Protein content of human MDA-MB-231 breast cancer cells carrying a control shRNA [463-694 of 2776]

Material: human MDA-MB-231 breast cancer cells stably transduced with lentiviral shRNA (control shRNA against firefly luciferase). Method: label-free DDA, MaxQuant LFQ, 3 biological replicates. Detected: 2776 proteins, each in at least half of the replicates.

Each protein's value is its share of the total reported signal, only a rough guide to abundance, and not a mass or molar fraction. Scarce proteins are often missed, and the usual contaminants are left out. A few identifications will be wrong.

463. CAD — 0.033%
464. PSMC4 — 0.032%
465. QARS1 — 0.032%
466. KIF5B — 0.032%
467. DDB1 — 0.032%
468. OLA1 — 0.032%
469. SMC1A — 0.032%
470. ACSL3 — 0.032%
471. RPL22 — 0.032%
472. ALDH18A1 — 0.032%
473. HP1BP3 — 0.032%
474. ARF1/ARF3 — 0.032%
475. TMED10 — 0.032%
476. PRDX5 — 0.032%
477. HPCAL1/HPCA — 0.031%
478. SF3A3 — 0.031%
479. TUBA1C — 0.031%
480. EIF5B — 0.031%
481. MRPL13 — 0.031%
482. SRRT — 0.031%
483. MCM7 — 0.031%
484. PEBP1 — 0.031%
485. COPG1 — 0.031%
486. GARS1 — 0.031%
487. PAK2 — 0.031%
488. RUVBL1 — 0.031%
489. EIF2S3/EIF2S3B — 0.031%
490. FEN1 — 0.031%
491. DLAT — 0.031%
492. EIF4G2 — 0.031%
493. ANXA11 — 0.03%
494. EIF3E — 0.03%
495. TMX1 — 0.03%
496. TECR — 0.03%
497. OAT — 0.03%
498. PRMT1 — 0.03%
499. SRSF3 — 0.03%
500. LONP1 — 0.03%
501. RALY — 0.03%
502. CNDP2 — 0.03%
503. SNU13 — 0.03%
504. DDAH1 — 0.03%
505. SARNP — 0.029%
506. NT5E — 0.029%
507. PPM1G — 0.029%
508. CAPZA1 — 0.029%
509. PUF60 — 0.029%
510. ERO1A — 0.029%
511. TBCA — 0.029%
512. FAU — 0.029%
513. CAST — 0.029%
514. GART — 0.029%
515. PRPF19 — 0.029%
516. EPHA2 — 0.029%
517. PSMC5 — 0.029%
518. CSTB — 0.029%
519. FUBP1 — 0.029%
520. MARCKS — 0.029%
521. CAPZB — 0.029%
522. SARS1 — 0.028%
523. GNAI2 — 0.028%
524. RAB1B/RAB1C — 0.028%
525. PRDX4 — 0.028%
526. EIF5 — 0.028%
527. PDLIM1 — 0.028%
528. CHCHD3 — 0.028%
529. APMAP — 0.028%
530. ADGRE5 — 0.028%
531. TGM2 — 0.028%
532. PSMA6 — 0.028%
533. MCM2 — 0.028%
534. ANXA7 — 0.028%
535. LYAR — 0.027%
536. RTCB — 0.027%
537. RBM39 — 0.027%
538. HDLBP — 0.027%
539. USP14 — 0.027%
540. CKAP5 — 0.027%
541. GSTP1 — 0.027%
542. NSUN2 — 0.027%
543. RPN2 — 0.026%
544. HNRNPH3 — 0.026%
545. RCC1 — 0.026%
546. DCTN2 — 0.026%
547. DDX1 — 0.026%
548. CAND1 — 0.026%
549. EPS8L2 — 0.026%
550. KARS1 — 0.026%
551. ACIN1 — 0.026%
552. ACO2 — 0.026%
553. RSL1D1 — 0.026%
554. IARS2 — 0.026%
555. HSD17B10 — 0.026%
556. CYC1 — 0.026%
557. PSME1 — 0.026%
558. PPA1 — 0.026%
559. IARS1 — 0.025%
560. RPL32 — 0.025%
561. EIF4H — 0.025%
562. YARS1 — 0.025%
563. LETM1 — 0.025%
564. CTTN — 0.025%
565. CDC5L — 0.025%
566. ALDH7A1 — 0.025%
567. SEPTIN2 — 0.025%
568. TFAM — 0.025%
569. CTNNA1 — 0.025%
570. ATP5PO — 0.025%
571. RUVBL2 — 0.025%
572. MPRIP — 0.025%
573. COLGALT1 — 0.025%
574. CPNE3 — 0.025%
575. RPL35A — 0.025%
576. PGRMC2 — 0.025%
577. RPL19 — 0.025%
578. DLST — 0.025%
579. RAP1B/RAP1BL — 0.024%
580. ARF4 — 0.024%
581. LMAN1 — 0.024%
582. SOAT1 — 0.024%
583. PSMD4 — 0.024%
584. GTPBP4 — 0.024%
585. IPO7 — 0.024%
586. IPO4 — 0.024%
587. LMO7 — 0.024%
588. MT-CO2 — 0.024%
589. TNPO1 — 0.024%
590. SPANXB1 — 0.024%
591. EIF3D — 0.024%
592. SMC2 — 0.023%
593. DUT — 0.023%
594. GNG12 — 0.023%
595. FKBP1A — 0.023%
596. SNRPA — 0.023%
597. STRAP — 0.023%
598. NPEPPS — 0.023%
599. RPL29 — 0.023%
600. DNAJB1 — 0.023%
601. ZFR — 0.023%
602. ECHS1 — 0.023%
603. RBM25 — 0.023%
604. UPF1 — 0.023%
605. IKBIP — 0.023%
606. UBE2V1 — 0.023%
607. DKC1 — 0.022%
608. PDHB — 0.022%
609. GNB2 — 0.022%
610. VAT1 — 0.022%
611. SLC1A5 — 0.022%
612. IDH3A — 0.022%
613. CCN1 — 0.022%
614. COX5B — 0.022%
615. OGDH — 0.022%
616. EIF3I — 0.022%
617. ABCD3 — 0.022%
618. DNAJA1 — 0.022%
619. CALD1 — 0.022%
620. NIBAN2 — 0.022%
621. CMPK1 — 0.022%
622. EIF4B — 0.022%
623. ST13/ST13P5/ST13P4 — 0.022%
624. ARPC3 — 0.022%
625. ITGA6 — 0.022%
626. EIF3H — 0.022%
627. ERP44 — 0.022%
628. SNRPB — 0.022%
629. CNN2 — 0.021%
630. TUBB6 — 0.021%
631. RAB14 — 0.021%
632. SMARCA5 — 0.021%
633. PGM1 — 0.021%
634. LAP3 — 0.021%
635. SNRPC — 0.021%
636. PDS5A — 0.021%
637. POFUT1 — 0.021%
638. CPOX — 0.021%
639. EIF3G — 0.021%
640. CDC42BPG — 0.021%
641. MAT2A — 0.021%
642. NARS1 — 0.021%
643. RANBP2 — 0.021%
644. PSMD12 — 0.021%
645. RPL18A — 0.021%
646. TCERG1 — 0.021%
647. ATP1B1 — 0.021%
648. GLS — 0.021%
649. RELA — 0.021%
650. SF1 — 0.021%
651. AGPS — 0.021%
652. EIF6 — 0.021%
653. TMEM109 — 0.021%
654. PALM2AKAP2 — 0.021%
655. API5 — 0.021%
656. PRKAR1A — 0.02%
657. DHX30 — 0.02%
658. AIMP1 — 0.02%
659. CDK1 — 0.02%
660. RPS15 — 0.02%
661. DBI — 0.02%
662. GSN — 0.02%
663. SH3BGRL3 — 0.02%
664. TJP2 — 0.02%
665. ALDH1B1 — 0.02%
666. HARS1 — 0.02%
667. ATP1B3 — 0.02%
668. HINT1 — 0.02%
669. RPL30 — 0.02%
670. MCAM — 0.02%
671. FH — 0.02%
672. PSMD3 — 0.02%
673. SLIRP — 0.02%
674. CSNK2A1/CSNK2A3 — 0.02%
675. CLIC4 — 0.02%
676. ACTR2 — 0.02%
677. SLC25A10 — 0.02%
678. ASPH — 0.02%
679. PPP1R12A — 0.019%
680. BCLAF1 — 0.019%
681. TMEM43 — 0.019%
682. PSMB7 — 0.019%
683. FKBP4 — 0.019%
684. BZW1 — 0.019%
685. MDH1 — 0.019%
686. SEPTIN9 — 0.019%
687. LTA4H — 0.019%
688. CBR1 — 0.019%
689. MBOAT7 — 0.019%
690. CYB5A — 0.019%
691. ALCAM — 0.019%
692. SRPRA — 0.019%
693. PRPF4 — 0.019%
694. ARPC4 — 0.019%